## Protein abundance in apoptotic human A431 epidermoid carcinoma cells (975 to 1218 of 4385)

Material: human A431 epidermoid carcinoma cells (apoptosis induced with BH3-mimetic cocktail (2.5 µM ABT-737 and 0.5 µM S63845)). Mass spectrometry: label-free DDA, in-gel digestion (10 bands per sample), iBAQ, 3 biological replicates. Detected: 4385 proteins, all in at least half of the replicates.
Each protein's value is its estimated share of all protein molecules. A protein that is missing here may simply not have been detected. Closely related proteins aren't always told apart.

975. TAPBP Tapasin; 120 ppm
976. RAB1B/RAB1C Ras-related protein Rab-1B; 120 ppm
977. AP2S1 AP-2 complex subunit sigma; 120 ppm
978. SEPTIN9 Septin-9; 120 ppm
979. PSMD8 26S proteasome non-ATPase regulatory subunit 8; 120 ppm
980. TIMM13 Mitochondrial import inner membrane translocase subunit Tim13; 120 ppm
981. H3-3A Histone H3.3; 120 ppm
982. AIMP2 Aminoacyl tRNA synthase complex-interacting multifunctional protein 2; 120 ppm
983. DYNLT1 Dynein light chain Tctex-type 1; 120 ppm
984. SEC11A Signal peptidase complex catalytic subunit SEC11A; 120 ppm
985. COX7A2 Cytochrome c oxidase subunit 7A2, mitochondrial; 120 ppm
986. DNAJB1 DnaJ homolog subfamily B member 1; 120 ppm
987. EXOSC4 Exosome complex component RRP41; 120 ppm
988. THEM6 Protein THEM6; 120 ppm
989. ADRM1 Proteasomal ubiquitin receptor ADRM1; 120 ppm
990. ECHDC3 Enoyl-CoA hydratase domain-containing protein 3, mitochondrial; 120 ppm
991. MAGOH/MAGOHB Protein mago nashi homolog; 120 ppm
992. UFD1 Ubiquitin recognition factor in ER-associated degradation protein 1; 120 ppm
993. IMUP Immortalization up-regulated protein; 120 ppm
994. CBFB Core-binding factor subunit beta; 120 ppm
995. IPO9 Importin-9; 120 ppm
996. TRIM25 E3 ubiquitin/ISG15 ligase TRIM25; 120 ppm
997. UMPS Uridine 5'-monophosphate synthase; 120 ppm
998. PMM2 Phosphomannomutase 2; 120 ppm
999. ABRACL Costars family protein ABRACL; 120 ppm
1000. PDCD10 Programmed cell death protein 10; 120 ppm
1001. LSM2 U6 snRNA-associated Sm-like protein LSm2; 110 ppm
1002. MAT2B Methionine adenosyltransferase 2 subunit beta; 110 ppm
1003. BCAS2 Pre-mRNA-splicing factor SPF27; 110 ppm
1004. RALY RNA-binding protein Raly; 110 ppm
1005. PRKDC DNA-dependent protein kinase catalytic subunit; 110 ppm
1006. ELAVL1 ELAV-like protein 1; 110 ppm
1007. TUBB6 Tubulin beta-6 chain; 110 ppm
1008. SRP68 Signal recognition particle subunit SRP68; 110 ppm
1009. RSU1 Ras suppressor protein 1; 110 ppm
1010. TRA2B Transformer-2 protein homolog beta; 110 ppm
1011. RBX1 E3 ubiquitin-protein ligase RBX1; 110 ppm
1012. OXCT1 Succinyl-CoA:3-ketoacid coenzyme A transferase 1, mitochondrial; 110 ppm
1013. NOP10 H/ACA ribonucleoprotein complex subunit 3; 110 ppm
1014. NAA10 N-alpha-acetyltransferase 10; 110 ppm
1015. BPNT1 3'(2'),5'-bisphosphate nucleotidase 1; 110 ppm
1016. ALDH1B1 Aldehyde dehydrogenase X, mitochondrial; 110 ppm
1017. ELOB Elongin-B; 110 ppm
1018. CSRP1 Cysteine and glycine-rich protein 1; 110 ppm
1019. ETF1 Eukaryotic peptide chain release factor subunit 1; 110 ppm
1020. EIF2B1 Translation initiation factor eIF2B subunit alpha; 110 ppm
1021. SRPRB Signal recognition particle receptor subunit beta; 110 ppm
1022. PDCD5 Programmed cell death protein 5; 110 ppm
1023. GORASP2 Golgi reassembly-stacking protein 2; 110 ppm
1024. ARL1 ADP-ribosylation factor-like protein 1; 110 ppm
1025. HYOU1 Hypoxia up-regulated protein 1; 110 ppm
1026. ANXA8 Annexin A8; 110 ppm
1027. ALDH18A1 Delta-1-pyrroline-5-carboxylate synthase; 110 ppm
1028. ACTR1A Alpha-centractin; 110 ppm
1029. RPA2 Replication protein A 32 kDa subunit; 110 ppm
1030. EPS8L2 Epidermal growth factor receptor kinase substrate 8-like protein 2; 110 ppm
1031. ATP1B3 Sodium/potassium-transporting ATPase subunit beta-3; 110 ppm
1032. CIRBP Cold-inducible RNA-binding protein; 110 ppm
1033. VASP Vasodilator-stimulated phosphoprotein; 110 ppm
1034. RBM8A RNA-binding protein 8A; 110 ppm
1035. DUT Deoxyuridine 5'-triphosphate nucleotidohydrolase, mitochondrial; 110 ppm
1036. HPDL 4-hydroxyphenylpyruvate dioxygenase-like protein; 110 ppm
1037. NMT1 Glycylpeptide N-tetradecanoyltransferase 1; 110 ppm
1038. GADD45GIP1 Large ribosomal subunit protein mL64; 110 ppm
1039. RECQL ATP-dependent DNA helicase Q1; 110 ppm
1040. TNPO1 Transportin-1; 110 ppm
1041. DCTN2 Dynactin subunit 2; 110 ppm
1042. UQCC3 Ubiquinol-cytochrome-c reductase complex assembly factor 3; 110 ppm
1043. PAM16 Mitochondrial import inner membrane translocase subunit TIM16; 110 ppm
1044. SRSF6 Serine/arginine-rich splicing factor 6; 110 ppm
1045. PPP1CB Serine/threonine-protein phosphatase PP1-beta catalytic subunit; 110 ppm
1046. ABCF1 ATP-binding cassette sub-family F member 1; 110 ppm
1047. LSM8 U6 snRNA-associated Sm-like protein LSm8; 110 ppm
1048. NAA50 N-alpha-acetyltransferase 50; 110 ppm
1049. PHF5A PHD finger-like domain-containing protein 5A; 110 ppm
1050. KPNA6 Importin subunit alpha-7; 110 ppm
1051. LRRC47 Leucine-rich repeat-containing protein 47; 110 ppm
1052. PYGB Glycogen phosphorylase, brain form; 110 ppm
1053. DCPS m7GpppX diphosphatase; 110 ppm
1054. HSPA2 Heat shock-related 70 kDa protein 2; 110 ppm
1055. ALYREF THO complex subunit 4; 110 ppm
1056. CHLSN Protein cholesin; 110 ppm
1057. PMPCB Mitochondrial-processing peptidase subunit beta; 110 ppm
1058. UFC1 Ubiquitin-fold modifier-conjugating enzyme 1; 110 ppm
1059. SWAP70 Switch-associated protein 70; 110 ppm
1060. TMCO1 Calcium load-activated calcium channel; 100 ppm
1061. TMA7 Translation machinery-associated protein 7; 100 ppm
1062. LCP1 Plastin-2; 100 ppm
1063. BANF1 Barrier-to-autointegration factor; 100 ppm
1064. DARS2 Aspartate--tRNA ligase, mitochondrial; 100 ppm
1065. EWSR1 RNA-binding protein EWS; 100 ppm
1066. SRM Spermidine synthase; 100 ppm
1067. HMGA1 High mobility group protein HMG-I/HMG-Y; 100 ppm
1068. RTN4 Reticulon-4; 100 ppm
1069. OPA1 Dynamin-like GTPase OPA1, mitochondrial; 100 ppm
1070. GET3 ATPase GET3; 100 ppm
1071. SRP54 Signal recognition particle subunit SRP54; 100 ppm
1072. HIGD1A HIG1 domain family member 1A, mitochondrial; 100 ppm
1073. ATL3 Atlastin-3; 100 ppm
1074. AP2A1 AP-2 complex subunit alpha-1; 100 ppm
1075. LIN7C Protein lin-7 homolog C; 100 ppm
1076. SDHB Succinate dehydrogenase [ubiquinone] iron-sulfur subunit, mitochondrial; 100 ppm
1077. U2AF1 Splicing factor U2AF 35 kDa subunit; 100 ppm
1078. MTDH Protein LYRIC; 100 ppm
1079. SF3A2 Splicing factor 3A subunit 2; 100 ppm
1080. AIP AH receptor-interacting protein; 100 ppm
1081. NDUFB4 NADH dehydrogenase [ubiquinone] 1 beta subcomplex subunit 4; 100 ppm
1082. MRRF Ribosome-recycling factor, mitochondrial; 100 ppm
1083. POR NADPH--cytochrome P450 reductase; 100 ppm
1084. LAMTOR2 Ragulator complex protein LAMTOR2; 100 ppm
1085. SEC24C Protein transport protein Sec24C; 100 ppm
1086. CRABP2 Cellular retinoic acid-binding protein 2; 100 ppm
1087. UGDH UDP-glucose 6-dehydrogenase; 100 ppm
1088. NACA Nascent polypeptide-associated complex subunit alpha, muscle-specific form; 99 ppm
1089. PSMG2 Proteasome assembly chaperone 2; 99 ppm
1090. UGP2 UTP--glucose-1-phosphate uridylyltransferase; 99 ppm
1091. MACROD1 ADP-ribose glycohydrolase MACROD1; 99 ppm
1092. ARF5 ADP-ribosylation factor 5; 99 ppm
1093. SAMM50 Sorting and assembly machinery component 50 homolog; 99 ppm
1094. RSL1D1 Ribosomal L1 domain-containing protein 1; 99 ppm
1095. UBA6 Ubiquitin-like modifier-activating enzyme 6; 99 ppm
1096. PLPBP Pyridoxal phosphate homeostasis protein; 99 ppm
1097. ESYT1 Extended synaptotagmin-1; 98 ppm
1098. PACSIN2 Protein kinase C and casein kinase substrate in neurons protein 2; 98 ppm
1099. MLEC Malectin; 98 ppm
1100. RRBP1 Ribosome-binding protein 1; 98 ppm
1101. ATP6V1A V-type proton ATPase catalytic subunit A; 98 ppm
1102. RAB18 Ras-related protein Rab-18; 97 ppm
1103. PRMT5 Protein arginine N-methyltransferase 5; 97 ppm
1104. CHMP1B Charged multivesicular body protein 1b; 97 ppm
1105. SEC61A1 Protein transport protein Sec61 subunit alpha isoform 1; 97 ppm
1106. UFM1 Ubiquitin-fold modifier 1; 97 ppm
1107. ATP6V1B2 V-type proton ATPase subunit B, brain isoform; 97 ppm
1108. HDLBP Vigilin; 96 ppm
1109. ACOT9 Acyl-coenzyme A thioesterase 9, mitochondrial; 96 ppm
1110. NCEH1 Neutral cholesterol ester hydrolase 1; 95 ppm
1111. VARS1 Valine--tRNA ligase; 95 ppm
1112. SRP72 Signal recognition particle subunit SRP72; 95 ppm
1113. MYL2/MYL10 Myosin regulatory light chain 2, ventricular/cardiac muscle isoform; 94 ppm
1114. MYH14 Myosin-14; 94 ppm
1115. DBI Acyl-CoA-binding protein; 94 ppm
1116. HMOX2 Heme oxygenase 2; 94 ppm
1117. FTH1 Ferritin heavy chain; 94 ppm
1118. KPNA2 Importin subunit alpha-1; 94 ppm
1119. ATG3 Ubiquitin-like-conjugating enzyme ATG3; 94 ppm
1120. CAB39 Calcium-binding protein 39; 94 ppm
1121. IPO4 Importin-4; 94 ppm
1122. DNM1L Dynamin-1-like protein; 94 ppm
1123. COPS7A COP9 signalosome complex subunit 7a; 94 ppm
1124. COASY Bifunctional coenzyme A synthase; 94 ppm
1125. CSDE1 Cold shock domain-containing protein E1; 93 ppm
1126. PTPN1 Tyrosine-protein phosphatase non-receptor type 1; 93 ppm
1127. HNRNPUL1 Heterogeneous nuclear ribonucleoprotein U-like protein 1; 93 ppm
1128. GBP1 Guanylate-binding protein 1; 93 ppm
1129. ACSL3 Fatty acid CoA ligase Acsl3; 93 ppm
1130. NDUFB1 NADH dehydrogenase [ubiquinone] 1 beta subcomplex subunit 1; 93 ppm
1131. MOGS Mannosyl-oligosaccharide glucosidase; 93 ppm
1132. VBP1 Prefoldin subunit 3; 93 ppm
1133. NNT NAD(P) transhydrogenase, mitochondrial; 93 ppm
1134. HRAS GTPase HRas; 92 ppm
1135. MESD LRP chaperone MESD; 92 ppm
1136. FTO Alpha-ketoglutarate-dependent dioxygenase FTO; 92 ppm
1137. RPN2 Dolichyl-diphosphooligosaccharide--protein glycosyltransferase subunit 2; 92 ppm
1138. DR1 Protein Dr1; 92 ppm
1139. COPS3 COP9 signalosome complex subunit 3; 92 ppm
1140. LYPLA2 Acyl-protein thioesterase 2; 92 ppm
1141. SPR Sepiapterin reductase; 92 ppm
1142. SUMO1 Small ubiquitin-related modifier 1; 92 ppm
1143. PRRC1 Protein PRRC1; 92 ppm
1144. AGPS Alkyldihydroxyacetonephosphate synthase, peroxisomal; 91 ppm
1145. VPS4B Vacuolar protein sorting-associated protein 4B; 91 ppm
1146. METAP2 Methionine aminopeptidase 2; 90 ppm
1147. CAPZA2 F-actin-capping protein subunit alpha-2; 90 ppm
1148. DYNC1I2 Cytoplasmic dynein 1 intermediate chain 2; 90 ppm
1149. HMGN2/HMGN3 Non-histone chromosomal protein HMG-17; 90 ppm
1150. SH3GLB1 Endophilin-B1; 90 ppm
1151. WDR77 Methylosome protein WDR77; 90 ppm
1152. ENY2 Transcription and mRNA export factor ENY2; 89 ppm
1153. DTYMK Thymidylate kinase; 89 ppm
1154. TMED7 Transmembrane emp24 domain-containing protein 7; 89 ppm
1155. ATAD3B ATPase family AAA domain-containing protein 3B; 89 ppm
1156. MCTS1 Malignant T-cell-amplified sequence 1; 89 ppm
1157. PPM1G Protein phosphatase 1G; 89 ppm
1158. EMC2 ER membrane protein complex subunit 2; 89 ppm
1159. CRYZ Quinone oxidoreductase; 88 ppm
1160. SAE1 SUMO-activating enzyme subunit 1; 88 ppm
1161. PRPS2 Ribose-phosphate pyrophosphokinase 2; 88 ppm
1162. CYB5B Cytochrome b5 type B; 88 ppm
1163. GFM1 Elongation factor G, mitochondrial; 87 ppm
1164. NT5DC1 5'-nucleotidase domain-containing protein 1; 87 ppm
1165. TMX2 Thioredoxin-related transmembrane protein 2; 87 ppm
1166. ITGB4 Integrin beta-4; 87 ppm
1167. NDUFA2 NADH dehydrogenase [ubiquinone] 1 alpha subcomplex subunit 2; 87 ppm
1168. MT-ATP8 ATP synthase F(0) complex subunit 8; 87 ppm
1169. DRAP1 Dr1-associated corepressor; 87 ppm
1170. DNPEP Aspartyl aminopeptidase; 87 ppm
1171. CTSZ Cathepsin Z; 86 ppm
1172. DDAH1 N(G),N(G)-dimethylarginine dimethylaminohydrolase 1; 86 ppm
1173. LANCL1 Glutathione S-transferase LANCL1; 86 ppm
1174. SLC25A12 Electrogenic aspartate/glutamate antiporter SLC25A12, mitochondrial; 86 ppm
1175. SEC13 Protein SEC13 homolog; 86 ppm
1176. NCKAP1 Nck-associated protein 1; 85 ppm
1177. GATD3 Glutamine amidotransferase-like class 1 domain-containing protein 3, mitochondrial; 85 ppm
1178. MCM2 DNA replication licensing factor MCM2; 85 ppm
1179. RHOG Rho-related GTP-binding protein RhoG; 85 ppm
1180. ARF6 ADP-ribosylation factor 6; 85 ppm
1181. SMC3 Structural maintenance of chromosomes protein 3; 85 ppm
1182. MRPL1 Large ribosomal subunit protein uL1m; 85 ppm
1183. PGM2 Phosphopentomutase; 85 ppm
1184. PURA Transcriptional activator protein Pur-alpha; 85 ppm
1185. ERLIN1 Erlin-1; 85 ppm
1186. PDAP1 28 kDa heat- and acid-stable phosphoprotein; 85 ppm
1187. APEH Acylamino-acid-releasing enzyme; 84 ppm
1188. GBP6 Guanylate-binding protein 6; 84 ppm
1189. HMGCL Hydroxymethylglutaryl-CoA lyase, mitochondrial; 84 ppm
1190. POLR2K DNA-directed RNA polymerases I, II, and III subunit RPABC4; 84 ppm
1191. CCDC47 PAT complex subunit CCDC47; 84 ppm
1192. SEC31A Protein transport protein Sec31A; 84 ppm
1193. MPST 3-mercaptopyruvate sulfurtransferase; 83 ppm
1194. TAX1BP3 Tax1-binding protein 3; 83 ppm
1195. RAC2 Ras-related C3 botulinum toxin substrate 2; 83 ppm
1196. TSTD1 Thiosulfate:glutathione sulfurtransferase; 83 ppm
1197. PPID Peptidyl-prolyl cis-trans isomerase D; 83 ppm
1198. SYNGR2 Synaptogyrin-2; 83 ppm
1199. SMC1A Structural maintenance of chromosomes protein 1A; 83 ppm
1200. KRT16 Keratin, type I cytoskeletal 16; 83 ppm
1201. PPT1 Palmitoyl-protein thioesterase 1; 83 ppm
1202. SUCLG1 Succinate--CoA ligase [ADP/GDP-forming] subunit alpha, mitochondrial; 83 ppm
1203. SEPHS1 Selenide, water dikinase 1; 83 ppm
1204. MFSD10 Major facilitator superfamily domain-containing protein 10; 83 ppm
1205. TMEM43 Transmembrane protein 43; 83 ppm
1206. ARL8B ADP-ribosylation factor-like protein 8B; 82 ppm
1207. PIN4 Peptidyl-prolyl cis-trans isomerase NIMA-interacting 4; 82 ppm
1208. TBL1XR1 F-box-like/WD repeat-containing protein TBL1XR1; 82 ppm
1209. PTPN6 Tyrosine-protein phosphatase non-receptor type 6; 82 ppm
1210. ATP6V1C1 V-type proton ATPase subunit C 1; 82 ppm
1211. PSMD5 26S proteasome non-ATPase regulatory subunit 5; 82 ppm
1212. EBP 3-beta-hydroxysteroid-Delta(8),Delta(7)-isomerase; 82 ppm
1213. SCAMP3 Secretory carrier-associated membrane protein 3; 82 ppm
1214. POLR1C DNA-directed RNA polymerases I and III subunit RPAC1; 81 ppm
1215. LAMB3 Laminin subunit beta-3; 81 ppm
1216. PSMB8 Proteasome subunit beta type-8; 81 ppm
1217. TOR1AIP1 Torsin-1A-interacting protein 1; 81 ppm
1218. BCCIP BRCA2 and CDKN1A-interacting protein; 81 ppm